Pseudomonas putida metR-1 (Transcriptional activator MetR)

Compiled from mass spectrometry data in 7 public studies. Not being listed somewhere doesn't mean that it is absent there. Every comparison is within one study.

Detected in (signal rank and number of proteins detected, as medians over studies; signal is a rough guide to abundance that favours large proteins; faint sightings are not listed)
cultured cells: no. 1100 of 1900 (6 studies, 740 to 1300)

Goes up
glucose with acetate vs glucose alone, in Pseudomonas putida KT2440 wild-type strain cultures: 2.5x (n=3)
evolved strain LSM1 vs parental strain JE3692, both in glucose minimal medium, in cells of engineered Pseudomonas putida KT2440 strains: 3.2x (n=4)
acetate-evolved clone vs parental strain, both grown in 100 mM acetate, in genome-reduced Pseudomonas putida KT2440 SEM1.4 cells grown on acetate minimal medium: 1.6x (n=4)

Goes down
gacA deletion vs parent strain, in engineered Pseudomonas putida KT2440 strain 2162 cells: 3.3x (n=4)